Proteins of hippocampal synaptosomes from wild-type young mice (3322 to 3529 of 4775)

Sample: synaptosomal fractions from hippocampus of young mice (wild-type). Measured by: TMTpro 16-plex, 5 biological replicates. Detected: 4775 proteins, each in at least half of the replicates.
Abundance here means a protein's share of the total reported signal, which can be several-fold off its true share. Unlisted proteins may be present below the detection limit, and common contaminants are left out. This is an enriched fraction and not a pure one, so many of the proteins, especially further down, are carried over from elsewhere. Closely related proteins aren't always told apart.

Solute carrier family 25 member 36 (Slc25a36): 28 ppm, known location: mitochondrion; Sorting nexin-32 (Snx32): 28 ppm; Cytochrome c oxidase subunit 5A, mitochondrial (Cox5a): 28 ppm, known location: mitochondrion; Dipeptidyl peptidase 8 (Dpp8): 28 ppm, known location: cytoplasm; KH domain-containing RNA-binding protein QKI (Qki): 28 ppm, known location: cytoplasm and nucleus; Unconventional myosin-IXa (Myo9a): 28 ppm, known location: membrane and cytoplasm; Splicing factor 1 (Sf1): 28 ppm, known location: nucleus; ATP-dependent RNA helicase A (Dhx9): 28 ppm, known location: nucleus and nucleoplasm; E3 ubiquitin-protein ligase AMFR (Amfr): 28 ppm, known location: endoplasmic reticulum; Golgin subfamily A member 7B (GOLGA7B): 28 ppm, known location: cell membrane and Golgi; Solute carrier family 12 member 9 (Slc12a9): 28 ppm, known location: cell membrane and lysosome; CDGSH iron-sulfur domain-containing protein 3, mitochondrial (Cisd3): 28 ppm, known location: mitochondrion; FERM domain-containing protein 4A (Frmd4a): 28 ppm, known location: cytoplasm and cytoskeleton; Tumor necrosis factor receptor superfamily member 21 (Tnfrsf21): 28 ppm, known location: cell membrane; Peroxisomal acyl-coenzyme A oxidase 3 (Acox3): 28 ppm, known location: peroxisome; Cystathionine beta-synthase (Cbs): 28 ppm, known location: cytoplasm and nucleus; Regulator of G-protein signaling 17 (Rgs17): 28 ppm, known location: membrane and synapse; PDZ and LIM domain protein 1 (Pdlim1): 28 ppm, known location: cytoplasm and cytoskeleton.
Kinesin-like protein KIF1B (Kif1b): 28 ppm, known location: cytoplasm and cytoskeleton; Erbin (Erbin): 28 ppm, known location: cell junction and hemidesmosome; Tubulin-specific chaperone E (Tbce): 28 ppm, known location: cytoplasm and cytoskeleton; Transforming acidic coiled-coil-containing protein 2 (Tacc2): 28 ppm, known location: cytoplasm and nucleus; N-terminal EF-hand calcium-binding protein 1 (Necab1): 28 ppm, known location: cytoplasm; Mitoguardin 1 (Miga1): 28 ppm, known location: mitochondrion; bMERB domain-containing protein 1 (Bmerb1): 28 ppm; Mitogen-activated protein kinase kinase kinase 5 (Map3k5): 28 ppm, known location: cytoplasm and endoplasmic reticulum; Sodium- and chloride-dependent taurine transporter (Slc6a6): 28 ppm, known location: cell membrane; Autophagy protein 5 (Atg5): 28 ppm, known location: cytoplasm and preautophagosomal structure membrane; Tetraspanin-2 (Tspan2): 28 ppm, known location: membrane; Protein phosphatase 1 regulatory subunit 3F (Ppp1r3f): 28 ppm, known location: membrane; Protein phosphatase PTC7 homolog (Pptc7): 28 ppm, known location: mitochondrion; Gamma-aminobutyric acid receptor subunit gamma-1 (Gabrg1/Gabrg2): 28 ppm, known location: postsynaptic cell membrane and cell membrane; Serine/threonine-protein kinase N1 (Pkn1): 28 ppm, known location: cytoplasm and nucleus; Na(+)/citrate cotransporter (Slc13a5): 28 ppm, known location: cell membrane; Endoplasmic reticulum aminopeptidase 1 (Erap1): 28 ppm, known location: endoplasmic reticulum; Ribosome-recycling factor, mitochondrial (Mrrf): 28 ppm, known location: mitochondrion.
RING finger protein 11 (Rnf11): 28 ppm, known location: early endosome and recycling endosome; Ceramide synthase 4 (Cers4): 28 ppm, known location: endoplasmic reticulum; WW domain-containing oxidoreductase (Wwox): 28 ppm, known location: cytoplasm and nucleus; Polymerase delta-interacting protein 2 (Poldip2): 28 ppm, known location: mitochondrion and nucleus; Transcription elongation regulator 1 (Tcerg1): 28 ppm, known location: nucleus; Alpha-crystallin B chain (Cryab): 28 ppm, known location: cytoplasm and cytosol; Stathmin (Stmn1/Stmn2): 28 ppm, known location: cytoplasm and cytoskeleton; Proteasome activator complex subunit 2 (Psme2): 28 ppm; Voltage-gated potassium channel KCNC1 (Kcnc1): 28 ppm, known location: cell membrane and cell projection; Transmembrane protein 51 (Tmem51): 28 ppm, known location: membrane; TBC1 domain family member 15 (Tbc1d15): 28 ppm, known location: cytoplasm; MTOR-associated protein MEAK7 (Meak7): 28 ppm, known location: membrane and cytoplasm; Dendrin (Ddn): 28 ppm, known location: cell projection and dendritic spine membrane; Ceruloplasmin (Cp): 27 ppm, known location: secreted; Sodium-dependent serotonin transporter (Slc6a4): 27 ppm, known location: cell membrane and endomembrane system; Ecotropic viral integration site 5 protein (Evi5): 27 ppm, known location: nucleus and cytoplasm; Testis-expressed protein 264 homolog (Tex264): 27 ppm, known location: endoplasmic reticulum and cytoplasmic vesicle; TBC domain-containing protein kinase-like protein (Tbck): 27 ppm, known location: cytoplasm and cytoskeleton.
Pericentriolar material 1 protein (Pcm1): 27 ppm, known location: cytoplasm and cytoskeleton; DNA topoisomerase 1 (Top1): 27 ppm, known location: nucleus and nucleolus; Heterogeneous nuclear ribonucleoprotein L (Hnrnpl): 27 ppm, known location: nucleus and nucleoplasm; Cytochrome b5 (Cyb5a): 27 ppm, known location: endoplasmic reticulum and microsome membrane; Torsin-1A (Tor1a): 27 ppm, known location: endoplasmic reticulum and nucleus; Inactive rhomboid protein 1 (Rhbdf1): 27 ppm, known location: endoplasmic reticulum and Golgi; Small ribosomal subunit protein uS13 (Rps18): 27 ppm, known location: cytoplasm; Protein FAM234B (Fam234b): 27 ppm, known location: membrane and Golgi; ATP-binding cassette sub-family C member 9 (Abcc9): 27 ppm, known location: membrane; 5'-AMP-activated protein kinase subunit beta-2 (Prkab2): 27 ppm; Polyisoprenoid diphosphate/phosphate phosphohydrolase PLPP6 (Plpp6): 27 ppm, known location: endoplasmic reticulum and nucleus; Transcription factor BTF3 homolog 4 (Btf3l4/Btf3): 27 ppm; NADPH-dependent 3-demethoxyubiquinone 3-hydroxylase, mitochondrial (Coq7): 27 ppm, known location: mitochondrion; Protein bicaudal D homolog 2 (Bicd2): 27 ppm, known location: Golgi and cytoplasm; NADH dehydrogenase [ubiquinone] 1 alpha subcomplex assembly factor 2 (Ndufaf2): 27 ppm, known location: mitochondrion; Protein CLEC16A (Clec16a): 27 ppm, known location: endosome membrane and lysosome; Ran-binding protein 3 (Ranbp3): 27 ppm, known location: cytoplasm and nucleus; Glutamine amidotransferase-like class 1 domain-containing protein 1 (Gatd1): 27 ppm, known location: secreted and early endosome.
Alkaline phosphatase, tissue-nonspecific isozyme (Alpl): 27 ppm, known location: cell membrane and extracellular vesicle membrane; Phosphopentomutase (Pgm2): 27 ppm, known location: cytoplasm and cytosol; Exportin-5 (Xpo5): 27 ppm, known location: nucleus and cytoplasm; RING finger protein 112 (Rnf112): 27 ppm, known location: membrane and cytoplasm; 5'-3' exoribonuclease 2 (Xrn2): 27 ppm, known location: nucleus and nucleolus; Protein cereblon (Crbn): 27 ppm, known location: cytoplasm and nucleus; Sorting nexin-25 (Snx25): 27 ppm, known location: endosome membrane; Very-long-chain (3R)-3-hydroxyacyl-CoA dehydratase 2 (Hacd2): 27 ppm, known location: endoplasmic reticulum; Small ribosomal subunit protein eS28 (Rps28): 27 ppm, known location: cytoplasm and cytosol; Small ribosomal subunit protein uS12m (Mrps12): 27 ppm, known location: mitochondrion; TBC1 domain family member 9B (Tbc1d9b): 27 ppm, known location: membrane; Serine/threonine-protein kinase N2 (Pkn2): 27 ppm, known location: cytoplasm and nucleus; Cystine/glutamate transporter (Slc7a11): 27 ppm, known location: cell membrane and cell projection; Ubiquitin carboxyl-terminal hydrolase 11 (Usp11): 27 ppm, known location: nucleus and cytoplasm; Oxysterol-binding protein-related protein 11 (Osbpl11): 26 ppm, known location: late endosome membrane and Golgi; Distal membrane-arm assembly complex protein 1 (Dmac1): 26 ppm, known location: mitochondrion; Lipid scramblase CLPTM1L (Clptm1l): 26 ppm, known location: endoplasmic reticulum; Pituitary adenylate cyclase-activating polypeptide type I receptor (Adcyap1r1): 26 ppm, known location: cell membrane.
Synaptotagmin-6 (Syt6): 26 ppm, known location: cytoplasmic vesicle and secretory vesicle; 2-amino-3-ketobutyrate coenzyme A ligase, mitochondrial (Gcat): 26 ppm, known location: mitochondrion and nucleus; Insulin receptor substrate 2 (Irs2): 26 ppm, known location: cytoplasm and cytosol; Pleckstrin homology-like domain family B member 1 (Phldb1): 26 ppm; Ankyrin repeat domain-containing protein 27 (Ankrd27): 26 ppm, known location: early endosome and late endosome; Lipase maturation factor 1 (Lmf1): 26 ppm, known location: endoplasmic reticulum; Galactocerebrosidase (Galc): 26 ppm, known location: lysosome; Neuropilin and tolloid-like protein 2 (Neto2): 26 ppm, known location: cell membrane; Cell surface glycoprotein MUC18 (Mcam): 26 ppm, known location: membrane; ELAV-like protein 1 (Elavl1): 26 ppm, known location: cytoplasm and nucleus; Mitochondrial import inner membrane translocase subunit TIM16 (Pam16): 26 ppm, known location: mitochondrion; BAG family molecular chaperone regulator 1 (Bag1): 26 ppm, known location: nucleus and cytoplasm; Heat shock 70 kDa protein 13 (Hspa13): 26 ppm, known location: microsome and endoplasmic reticulum; High affinity cAMP-specific and IBMX-insensitive 3',5'-cyclic phosphodiesterase 8B (Pde8b): 26 ppm; Alanine--tRNA ligase, mitochondrial (Aars2): 26 ppm, known location: mitochondrion; Cyclin-dependent kinase 14 (Cdk14): 26 ppm, known location: cell membrane and cytoplasm; Transmembrane protein 178A (Tmem178a): 26 ppm, known location: endoplasmic reticulum; Methionine synthase (Mtr): 26 ppm, known location: cytoplasm.
Ubiquitin carboxyl-terminal hydrolase MINDY-1 (Mindy1): 26 ppm; Receptor-interacting serine/threonine-protein kinase 2 (Ripk2/Camk4): 26 ppm, known location: cytoplasm and cell membrane; Solute carrier family 53 member 1 (Xpr1): 26 ppm, known location: cell membrane; D-ribitol-5-phosphate cytidylyltransferase (Crppa): 26 ppm, known location: cytoplasm and cytosol; Calcium/manganese antiporter SLC30A10 (Slc30a10): 26 ppm, known location: cell membrane and Golgi; Calcium uniporter regulatory subunit MCUb, mitochondrial (Mcub): 26 ppm, known location: mitochondrion; Ubiquitin-conjugating enzyme E2 J1 (Ube2j1): 26 ppm, known location: endoplasmic reticulum; Microtubule-associated protein 9 (Map9): 26 ppm, known location: cytoplasm and cytoskeleton; HEAT repeat-containing protein 5B (Heatr5b): 26 ppm, known location: cytoplasm and perinuclear region; Protein Hook homolog 1 (Hook1/Hook3): 26 ppm, known location: cytoplasm and cytoskeleton; Ubiquitin-conjugating enzyme E2 Q1 (Ube2q1): 26 ppm, known location: nucleus and cell projection; Interferon-inducible double-stranded RNA-dependent protein kinase activator A (Prkra): 26 ppm, known location: cytoplasm and perinuclear region; FK506-binding protein-like (Fkbpl): 26 ppm; Acetyl-coenzyme A transporter 1 (Slc33a1): 26 ppm, known location: endoplasmic reticulum; MAP6 domain-containing protein 1 (Map6d1): 25 ppm, known location: Golgi and cytoplasm; Histone H4 (H4c1): 25 ppm, known location: nucleus and chromosome; C2 calcium-dependent domain-containing protein 4C (C2cd4c): 25 ppm; Gem-associated protein 5 (Gemin5): 25 ppm, known location: nucleus and nucleoplasm.
WD repeat-containing protein 54 (Wdr54): 25 ppm, known location: vesicle and cytoplasm; Coatomer subunit zeta-1 (Copz1): 25 ppm, known location: cytoplasm and Golgi; Trafficking protein particle complex subunit 13 (Trappc13): 25 ppm; Cholesterol transporter ABCA5 (Abca5): 25 ppm, known location: Golgi and lysosome; Ectonucleoside triphosphate diphosphohydrolase 5 (Entpd5): 25 ppm, known location: endoplasmic reticulum and secreted; Palmitoyltransferase ZDHHC2 (Zdhhc2): 25 ppm, known location: postsynaptic density and postsynaptic recycling endosome membrane; Kazrin (Kazn): 25 ppm, known location: cell junction and nucleus; Anoctamin-8 (Ano8): 25 ppm, known location: cell membrane; LHFPL tetraspan subfamily member 2 protein (Lhfpl2): 25 ppm, known location: membrane; ADP-ribosylation factor-like protein 6 (Arl6): 25 ppm, known location: cell projection and cilium membrane; DCN1-like protein 3 (Dcun1d3): 25 ppm, known location: cell membrane and cytoplasm; Low-density lipoprotein receptor-related protein 11 (Lrp11): 25 ppm, known location: membrane; Sterol-4-alpha-carboxylate 3-dehydrogenase, decarboxylating (Nsdhl): 25 ppm, known location: endoplasmic reticulum and lipid droplet; Type 1 phosphatidylinositol 4,5-bisphosphate 4-phosphatase (Pip4p1): 25 ppm, known location: late endosome membrane and lysosome; Acid-sensing ion channel 1 (Asic1): 25 ppm, known location: cell membrane and postsynaptic cell membrane; Tyrosine-protein kinase receptor TYRO3 (Tyro3): 25 ppm, known location: cell membrane; FYVE, RhoGEF and PH domain-containing protein 4 (Fgd4): 25 ppm, known location: cytoplasm and cytoskeleton; Protein canopy homolog 3 (Cnpy3): 25 ppm, known location: endoplasmic reticulum.
Tyrosine-protein phosphatase non-receptor type 3 (Ptpn3): 25 ppm, known location: cell membrane and cytoplasm; Mitochondrial dynamics protein MID51 (Mief1): 25 ppm, known location: mitochondrion; Endothelin receptor type B (Ednrb): 25 ppm, known location: cell membrane; Beta-1-syntrophin (Sntb1): 25 ppm, known location: cell membrane and sarcolemma; CCR4-NOT transcription complex subunit 9 (Cnot9): 25 ppm, known location: nucleus and cytoplasm; Mitochondrial inner membrane protein Mpv17 (Mpv17): 25 ppm, known location: mitochondrion; Ragulator complex protein LAMTOR3 (Lamtor3): 25 ppm, known location: late endosome membrane; Transforming growth factor-beta receptor-associated protein 1 (Tgfbrap1): 25 ppm, known location: cytoplasm and early endosome; Matrix metalloproteinase-16 (Mmp16): 25 ppm, known location: cell membrane; Nucleoside diphosphate kinase 3 (Nme3): 25 ppm, known location: mitochondrion and cytoplasm; Neuroendocrine convertase 2 (Pcsk2): 25 ppm, known location: cytoplasmic vesicle and secretory vesicle; Enhancer of mRNA-decapping protein 3 (Edc3): 25 ppm, known location: cytoplasm and p-body; Histone deacetylase 3 (Hdac3): 25 ppm, known location: nucleus and chromosome; Acyl-CoA dehydrogenase family member 10 (Acad10): 25 ppm; Small VCP/p97-interacting protein (Svip): 25 ppm, known location: membrane and smooth endoplasmic reticulum membrane; Fasciculation and elongation protein zeta-1 (Fez1): 25 ppm, known location: cytoplasm and cytoskeleton; Apoptosis inhibitor 5 (Api5): 25 ppm, known location: nucleus and cytoplasm; Vacuolar protein sorting-associated protein 26C (Vps26c): 25 ppm, known location: endosome.
GDNF family receptor alpha-1 (Gfra1): 25 ppm, known location: cell membrane and Golgi; Ephrin-B1 (Efnb1): 25 ppm, known location: cell membrane and membrane raft; GRB2-associated and regulator of MAPK protein (Garem1): 25 ppm; Katanin p80 WD40 repeat-containing subunit B1 (Katnb1): 25 ppm, known location: cytoplasm and cytoskeleton; Microtubule-associated serine/threonine-protein kinase 4 (Mast4): 24 ppm, known location: cytoplasm; E3 ubiquitin-protein ligase RNF31 (Rnf31): 24 ppm, known location: cytoplasm; Diphosphomevalonate decarboxylase (Mvd): 24 ppm, known location: cytoplasm; Gap junction gamma-3 protein (Gjc3): 24 ppm, known location: cell membrane and cell junction; Mannosyl-oligosaccharide 1,2-alpha-mannosidase IB (Man1a2): 24 ppm, known location: Golgi; Claudin domain-containing protein 1 (Cldnd1): 24 ppm, known location: cell junction and tight junction; Transcription elongation factor SPT5 (Supt5h): 24 ppm, known location: nucleus; N-alpha-acetyltransferase 25, NatB auxiliary subunit (Naa25): 24 ppm, known location: cytoplasm; Large neutral amino acids transporter small subunit 4 (Slc43a2): 24 ppm, known location: cell membrane and basolateral cell membrane; LRP chaperone MESD (Mesd): 24 ppm, known location: endoplasmic reticulum; NudC domain-containing protein 1 (Nudcd1): 24 ppm, known location: cytoplasm and nucleus; Endoplasmic reticulum mannosyl-oligosaccharide 1,2-alpha-mannosidase (Man1b1): 24 ppm, known location: endoplasmic reticulum; Xylosyl- and glucuronyltransferase LARGE1 (Large1/Exoc4): 24 ppm, known location: Golgi; Serine/threonine-protein kinase 38-like (Stk38l): 24 ppm, known location: cytoplasm and cytoskeleton.
Intracellular hyaluronan-binding protein 4 (Habp4): 24 ppm, known location: nucleus and cytoplasm; Large ribosomal subunit protein uL4m (Mrpl4): 24 ppm, known location: mitochondrion; FAST kinase domain-containing protein 2, mitochondrial (Fastkd2): 24 ppm, known location: mitochondrion; Shiftless antiviral inhibitor of ribosomal frameshifting protein homolog (Shfl): 24 ppm, known location: cytoplasm and nucleus; Endoplasmic reticulum-Golgi intermediate compartment protein 3 (Ergic3): 24 ppm, known location: endoplasmic reticulum and Golgi; Regulator of MON1-CCZ1 complex (Rmc1): 24 ppm, known location: lysosome and late endosome membrane; BTB/POZ domain-containing adapter for CUL3-mediated RhoA degradation protein 1 (Kctd13/Kctd10): 24 ppm, known location: nucleus; E3 ubiquitin-protein ligase CBL (Cbl): 24 ppm, known location: cytoplasm and cell membrane; ADP-ribosyl cyclase/cyclic ADP-ribose hydrolase 1 (Cd38): 24 ppm, known location: membrane; Annexin A4 (Anxa4): 24 ppm, known location: zymogen granule membrane; Immunoglobulin superfamily member 3 (Igsf3): 24 ppm, known location: membrane; Small ribosomal subunit protein eS24 (Rps24): 24 ppm, known location: cytoplasm and nucleus; CCHC-type zinc finger nucleic acid binding protein (Cnbp): 24 ppm, known location: nucleus and cytoplasm; Oxysterol-binding protein-related protein 9 (Osbpl9): 24 ppm, known location: late endosome membrane and Golgi; Delta(24)-sterol reductase (Dhcr24): 24 ppm, known location: endoplasmic reticulum and Golgi; Partitioning defective 3 homolog (Pard3): 24 ppm, known location: cytoplasm and endomembrane system; Ergosterol biosynthetic protein 28 homolog (Erg28): 24 ppm, known location: endoplasmic reticulum; Autotaxin (Enpp2): 24 ppm, known location: secreted.
Golgin subfamily A member 7 (Golga7/GOLGA7B): 24 ppm, known location: Golgi; VIP36-like protein (Lman2l): 24 ppm, known location: endoplasmic reticulum and Golgi; Protocadherin-8 (Pcdh8): 24 ppm, known location: cell membrane and cell projection; Serine/threonine-protein phosphatase 6 regulatory subunit 1 (Ppp6r1): 24 ppm, known location: cytoplasm; Cytoplasmic dynein 2 heavy chain 1 (Dync2h1): 24 ppm, known location: cytoplasm and cytoskeleton; Unconventional myosin-Ib (Myo1b): 24 ppm; YTH domain-containing family protein 1 (Ythdf1/Ythdf3): 24 ppm, known location: cytoplasm and p-body; rRNA methyltransferase 3, mitochondrial (Mrm3): 24 ppm, known location: mitochondrion; Dual specificity protein phosphatase 15 (Dusp15): 24 ppm, known location: cell membrane; Nuclear mitotic apparatus protein 1 (Numa1): 23 ppm, known location: nucleus and nucleoplasm.